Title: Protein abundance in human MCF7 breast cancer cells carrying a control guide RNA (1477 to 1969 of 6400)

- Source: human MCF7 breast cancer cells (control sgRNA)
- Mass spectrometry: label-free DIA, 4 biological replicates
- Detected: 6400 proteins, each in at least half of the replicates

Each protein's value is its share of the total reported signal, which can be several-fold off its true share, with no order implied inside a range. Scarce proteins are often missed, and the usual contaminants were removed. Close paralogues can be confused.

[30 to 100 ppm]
- AACS [Q86V21]
- AAMP [Q13685]
- ABCF2 [Q9UG63]
- ABCF3 [Q9NUQ8]
- ABI1 [Q8IZP0]
- ACADSB [P45954]
- ACOT9 [Q9Y305]
- ACOX1 [Q15067]
- ACSF2 [Q96CM8]
- ACSL3 [O95573]
- ACTR1A [P61163]
- ADAM10 [O14672]
- ADAR [P55265]
- AGK [Q53H12]
- AIF1L [Q9BQI0]
- AKAP1 [Q92667]
- AKR1A1 [P14550]
- AKR1E2 [Q96JD6]
- ALDH4A1 [P30038]
- ALG5 [Q9Y673]
- AP3D1 [O14617]
- AQR [O60306]
- ARFGAP2 [Q8N6H7]
- ARFIP1 [P53367]
- ARHGEF1 [Q92888]
- ARPP19 [P56211]
- ASAH1 [Q13510]
- ASL [P04424]
- ATL3 [Q6DD88]
- ATP6AP2 [O75787]
- ATP6V0A1 [Q93050]
- ATP6V1B2 [P21281]
- ATP6V1C1 [P21283]
- ATXN10 [Q9UBB4]
- BACC1 [Q8IXM2]
- BCAS1 [O75363]
- BCAT2 [O15382]
- BNIP1 [Q12981]
- BOP1 [Q14137]
- BPNT1 [O95861]
- BRIX1 [Q8TDN6]
- BROX [Q5VW32]
- CAPG [P40121]
- CARM1 [Q86X55]
- CARS1 [P49589]
- CCAR1 [Q8IX12]
- CCDC124 [Q96CT7]
- CCNA2 [P20248]
- CCND1 [P24385]
- CD151 [P48509]
- CDC5L [Q99459]
- CDH1 [P12830]
- CDK11B [P21127]
- CDK4 [P11802]
- CDK5RAP3 [Q96JB5]
- CETN2 [P41208]
- CHMP4A [Q9BY43]
- CHORDC1 [Q9UHD1]
- CHP1 [Q99653]
- CHTOP [Q9Y3Y2]
- CIAPIN1 [Q6FI81]
- CISD1 [Q9NZ45]
- CKAP4 [Q07065]
- CKAP5 [Q14008]
- CLCC1 [Q96S66]
- CLPB [Q9H078]
- CLPX [O76031]
- CLUH [O75153]
- CMAS [Q8NFW8]
- CNN2 [Q99439]
- COPG2 [Q9UBF2]
- COPS2 [P61201]
- COPS5 [Q92905]
- CORO1C [Q9ULV4]
- CORO7 [P57737]
- CPSF7 [Q8N684]
- CREB1/ATF1 [P16220]
- CRYBG1 [Q9Y4K1]
- CSK [P41240]
- CSTF1 [Q05048]
- CSTF2/CSTF2T [P33240]
- CTBP2/CTBP1 [P56545]
- CTR9 [Q6PD62]
- CTSA [P10619]
- CTSB [P07858]
- CUL1 [Q13616]
- CUL2 [Q13617]
- CUL3 [Q13618]
- CUL5 [Q93034]
- CWC15 [Q9P013]
- CYB561 [P49447]
- CZIB [Q9NWV4]
- DARS2 [Q6PI48]
- DCAF1 [Q9Y4B6]
- DCAF7 [P61962]
- DCTN1 [Q14203]
- DDI2 [Q5TDH0]
- DDX46 [Q7L014]
- DERA [Q9Y315]
- DHRS4L2/DHRS4 [Q6PKH6]
- DHTKD1 [Q96HY7]
- DNAJA1 [P31689]
- DNAJC19 [Q96DA6]
- DNAJC2 [Q99543]
- DNM1L [O00429]
- DOLPP1 [Q86YN1]
- DPP7 [Q9UHL4]
- DRAP1 [Q14919]
- DRG1 [Q9Y295]
- DYNLRB1 [Q9NP97]
- EEF1E1 [O43324]
- EFHD2 [Q96C19]
- EHD4 [Q9H223]
- EIF1AX [P47813]
- EIF2B1 [Q14232]
- EIF2B2 [P49770]
- ELP2 [Q6IA86]
- EMC3 [Q9P0I2]
- EMC8 [O43402]
- ERH [P84090]
- ERLIN2 [O94905]
- ESYT2 [A0FGR8]
- EXOC5 [O00471]
- EXOSC2 [Q13868]
- EXOSC6 [Q5RKV6]
- FAHD1 [Q6P587]
- FAM120A [Q9NZB2]
- FAM162A [Q96A26]
- FAM98A [Q8NCA5]
- FDFT1 [P37268]
- FDX1 [P10109]
- FECH [P22830]
- FIP1L1 [Q6UN15]
- FKBP9 [O95302]
- FLII [Q13045]
- FLOT2 [Q14254]
- FMR1 [Q06787]
- FUNDC2 [Q9BWH2]
- FUT8 [Q9BYC5]
- G3BP2 [Q9UN86]
- GALC [P54803]
- GALNT9 [Q9HCQ5]
- GAPVD1 [Q14C86]
- GATA3 [P23771]
- GBA1 [P04062]
- GCSH [P23434]
- GDPD3 [Q7L5L3]
- GEMIN5 [Q8TEQ6]
- GET4 [Q7L5D6]
- GLG1 [Q92896]
- GNL1 [P36915]
- GNL3 [Q9BVP2]
- GNPDA1 [P46926]
- GOLGA2 [Q08379]
- GORASP1/GORASP2 [Q9BQQ3]
- GRHPR [Q9UBQ7]
- GRN [P28799]
- GRWD1 [Q9BQ67]
- GTF3C1 [Q12789]
- H2BC11 [P06899]
- H2BC26 [Q8N257]
- HARS2 [P49590]
- HDAC1 [Q13547]
- HERC2 [O95714]
- HEXA [P06865]
- HEXIM1 [O94992]
- HINT2 [Q9BX68]
- HLA-C [P10321]
- HSD17B12 [Q53GQ0]
- HSP90AB4P [Q58FF6]
- HTATIP2 [Q9BUP3]
- HUWE1 [Q7Z6Z7]
- IAH1 [Q2TAA2]
- INPP4B [O15327]
- IPO5/RANBP6 [O00410]
- IRF3 [Q14653]
- ISOC2 [Q96AB3]
- ISYNA1 [Q9NPH2]
- ITGB5 [P18084]
- ITPA [Q9BY32]
- IWS1 [Q96ST2]
- JTB [O76095]
- KCNK10 [P57789]
- KLC1 [Q07866]
- L2HGDH [Q9H9P8]
- LAMTOR1 [Q6IAA8]
- LAMTOR2 [Q9Y2Q5]
- LANCL1 [O43813]
- LARP4B [Q92615]
- LBR [Q14739]
- LCMT1 [Q9UIC8]
- LEMD2 [Q8NC56]
- LGALS3BP [Q08380]
- LIN7C [Q9NUP9]
- LLPH [Q9BRT6]
- LMAN1 [P49257]
- LNPK [Q9C0E8]
- LONP1 [P36776]
- LRBA [P50851]
- LRPAP1 [P30533]
- LRRFIP1 [Q32MZ4]
- LSG1 [Q9H089]
- LSM14A [Q8ND56]
- LSM6 [P62312]
- LSM7 [Q9UK45]
- LSR [Q86X29]
- LYPLA2 [O95372]
- MACROD1 [Q9BQ69]
- MAGT1 [Q9H0U3]
- MANF [P55145]
- MAP2K1 [Q02750]
- MAP3K19 [Q56UN5]
- MAP7 [Q14244]
- MAPT [P10636]
- MAT2B [Q9NZL9]
- ME1 [P48163]
- MED20 [Q9H944]
- MEPCE [Q7L2J0]
- MICU2 [Q8IYU8]
- MISP [Q8IVT2]
- MMAB [Q96EY8]
- MOB4 [Q9Y3A3]
- MPST [P25325]
- MRM3 [Q9HC36]
- MRPL17 [Q9NRX2]
- MRPL19 [P49406]
- MRPL22 [Q9NWU5]
- MRPL27 [Q9P0M9]
- MRPL37 [Q9BZE1]
- MRPL43 [Q8N983]
- MRPL47 [Q9HD33]
- MRPL49 [Q13405]
- MRPS15 [P82914]
- MRPS16 [Q9Y3D3]
- MRPS18B [Q9Y676]
- MRPS2 [Q9Y399]
- MRPS22 [P82650]
- MRPS24 [Q96EL2]
- MRPS27 [Q92552]
- MRPS34 [P82930]
- MRPS6 [P82932]
- MRPS7 [Q9Y2R9]
- MRRF [Q96E11]
- MTCH1 [Q9NZJ7]
- MVK [Q03426]
- MVP [Q14764]
- MYCBP [Q99417]
- MYO6 [Q9UM54]
- NAA10 [P41227]
- NAA15 [Q9BXJ9]
- NAA50 [Q9GZZ1]
- NAB2 [Q15742]
- NAGLU [P54802]
- NCBP2 [P52298]
- NCKAP1 [Q9Y2A7]
- NCLN [Q969V3]
- NCSTN [Q92542]
- NDUFA10 [O95299]
- NDUFA11 [Q86Y39]
- NDUFA8 [P51970]
- NDUFA9 [Q16795]
- NDUFAF2 [Q8N183]
- NDUFB10 [O96000]
- NDUFB3 [O43676]
- NDUFB4 [O95168]
- NDUFB9 [Q9Y6M9]
- NDUFC2 [O95298]
- NDUFS2 [O75306]
- NDUFS5 [O43920]
- NDUFV1 [P49821]
- NENF [Q9UMX5]
- NHP2 [Q9NX24]
- NIN/RRBP1 [Q8N4C6]
- NIP7 [Q9Y221]
- NNT [Q13423]
- NOC2L [Q9Y3T9]
- NOP14 [P78316]
- NRAS [P01111]
- NRBP1 [Q9UHY1]
- NSFL1C [Q9UNZ2]
- NUDCD2 [Q8WVJ2]
- NUDT1 [P36639]
- NUMB [P49757]
- NUP205 [Q92621]
- NUP210 [Q8TEM1]
- NUP37 [Q8NFH4]
- OSBPL10 [Q9BXB5]
- OVCA2 [Q8WZ82]
- OXA1L [Q15070]
- OXSR1 [O95747]
- P4HA1 [P13674]
- PAFAH1B1 [P43034]
- PARD6B [Q9BYG5]
- PAWR [Q96IZ0]
- PC [P11498]
- PCNP [Q8WW12]
- PCYT2 [Q99447]
- PDCD4 [Q53EL6]
- PDE6D [O43924]
- PDLIM5 [Q96HC4]
- PDS5B [Q9NTI5]
- PDXDC1 [Q6P996]
- PEF1 [Q9UBV8]
- PFDN4 [Q9NQP4]
- PGM3 [O95394]
- PHF2 [O75151]
- PHGDH [O43175]
- PHPT1 [Q9NRX4]
- PIN4 [Q9Y237]
- PITRM1 [Q5JRX3]
- PKP3 [Q9Y446]
- PLPBP [O94903]
- PNPT1 [Q8TCS8]
- POLR2E [P19388]
- PPCS [Q9HAB8]
- PPIC [P45877]
- PPID [Q08752]
- PPIE [Q9UNP9]
- PPL [O60437]
- PPP1R12A [O14974]
- PPP2R5C/PPP2R5D [Q13362]
- PPP4C [P60510]
- PPP4R3A [Q6IN85]
- PPP5C [P53041]
- PPP6R3 [Q5H9R7]
- PPT1 [P50897]
- PREP [P48147]
- PRKACA [P17612]
- PRKAR2A [P13861]
- PRKCD [Q05655]
- PRKD2 [Q9BZL6]
- PRMT6 [Q96LA8]
- PRPF4 [O43172]
- PRPS1 [P60891]
- PSIP1 [O75475]
- PTPN11 [Q06124]
- PURA [Q00577]
- PYCR2 [Q96C36]
- PYCR3 [Q53H96]
- PYGL [P06737]
- QKI [Q96PU8]
- RAB11A [P62491]
- RABIF [P47224]
- RABL3 [Q5HYI8]
- RALA [P11233]
- RAVER1 [Q8IY67]
- RCOR1 [Q9UKL0]
- RECQL [P46063]
- RELA [Q04206]
- RER1 [O15258]
- RFC2 [P35250]
- RHBDD2 [Q6NTF9]
- RHOC [P08134]
- RNF114 [Q9Y508]
- RO60 [P10155]
- ROCK2 [O75116]
- RPE [Q96AT9]
- RPF2 [Q9H7B2]
- RPL26L1 [Q9UNX3]
- RPL37A [P61513]
- RPL7L1 [Q6DKI1]
- RPP30 [P78346]
- RPRD1A [Q96P16]
- RPRD1B [Q9NQG5]
- RRP12 [Q5JTH9]
- RSBN1 [Q5VWQ0]
- RTF1 [Q92541]
- SAMD1 [Q6SPF0]
- SAMM50 [Q9Y512]
- SAP30BP [Q9UHR5]
- SART1 [O43290]
- SART3 [Q15020]
- SCAMP1 [O15126]
- SCAMP3 [O14828]
- SCFD1 [Q8WVM8]
- SCO1 [O75880]
- SDHB [P21912]
- SEC16A [O15027]
- SELENOT [P62341]
- SEPHS1 [P49903]
- SF3B4 [Q15427]
- SGPP1 [Q9BX95]
- SGSH [P51688]
- SKIC8 [Q9GZS3]
- SLC12A2 [P55011]
- SLC27A3 [Q5K4L6]
- SLC27A4 [Q6P1M0]
- SLC39A6 [Q13433]
- SLC7A5 [Q01650]
- SLIRP [Q9GZT3]
- SLTM [Q9NWH9]
- SMAP [O00193]
- SMAP1 [Q8IYB5]
- SMARCC2 [Q8TAQ2]
- SMARCE1 [Q969G3]
- SMC2 [O95347]
- SMC4 [Q9NTJ3]
- SMG8 [Q8ND04]
- SMU1 [Q2TAY7]
- SNAP29 [O95721]
- SNRNP27 [Q8WVK2]
- SNX1 [Q13596]
- SNX2 [O60749]
- SNX5 [Q9Y5X3]
- SNX6 [Q9UNH7]
- SON [P18583]
- SPINT2 [O43291]
- SPRYD4 [Q8WW59]
- SPTLC2 [O15270]
- SQSTM1 [Q13501]
- SRP72 [O76094]
- SSH3 [Q8TE77]
- STK26 [Q9P289]
- STRAP [Q9Y3F4]
- STX12 [Q86Y82]
- STX4 [Q12846]
- STX7 [O15400]
- SUMF2 [Q8NBJ7]
- SUPV3L1 [Q8IYB8]
- SURF6 [O75683]
- SYAP1 [Q96A49]
- SYTL2 [Q9HCH5]
- SZRD1 [Q7Z422]
- TAOK1 [Q7L7X3]
- TAPBP [O15533]
- TATDN1 [Q6P1N9]
- TBCD [Q9BTW9]
- TBL2 [Q9Y4P3]
- TCEAL3 [Q969E4]
- TCERG1 [O14776]
- TENT4B [Q8NDF8]
- THOC2 [Q8NI27]
- THUMPD1 [Q9NXG2]
- TIMM13 [Q9Y5L4]
- TIMM50 [Q3ZCQ8]
- TK1 [P04183]
- TKFC [Q3LXA3]
- TM9SF2 [Q99805]
- TMED1 [Q13445]
- TMED3 [Q9Y3Q3]
- TMED5 [Q9Y3A6]
- TMEM214 [Q6NUQ4]
- TOM1L1 [O75674]
- TOM1L2 [Q6ZVM7]
- TOMM20 [Q15388]
- TOMM34 [Q15785]
- TOP2B [Q02880]
- TPX2 [Q9ULW0]
- TRIM33 [Q9UPN9]
- TRIP13 [Q15645]
- TRIP6 [Q15654]
- TRRAP [Q9Y4A5]
- TSG101 [Q99816]
- TSR1 [Q2NL82]
- TSSC4 [Q9Y5U2]
- TTC1 [Q99614]
- TUBG1 [P23258]
- UBA6 [A0AVT1]
- UBAP2L [Q14157]
- UBE2A [P49459]
- UBE2E1/UBE2E3/UBE2E2 [P51965]
- UBQLN2 [Q9UHD9]
- UCHL3 [P15374]
- UFC1 [Q9Y3C8]
- UFL1 [O94874]
- URM1 [Q9BTM9]
- UROD [P06132]
- USP10 [Q14694]
- USP32 [Q8NFA0]
- USP39 [Q53GS9]
- USP8 [P40818]
- VAMP3 [Q15836]
- VAV2 [P52735]
- VKORC1 [Q9BQB6]
- VMA12 [Q8N511]
- VPS4A [Q9UN37]
- VTI1B [Q9UEU0]
- WASF2 [Q9Y6W5]
- WBP11 [Q9Y2W2]
- WDR12 [Q9GZL7]
- WDR18 [Q9BV38]
- WDR3 [Q9UNX4]
- WDR43 [Q15061]
- WDR5 [P61964]
- WRNIP1 [Q96S55]
- XPO5 [Q9HAV4]
- YIF1A [O95070]
- YKT6 [O15498]
- YLPM1 [P49750]
- YME1L1 [Q96TA2]
- ZC3H15 [Q8WU90]
- ZFR [Q96KR1]
- ZNF185 [O15231]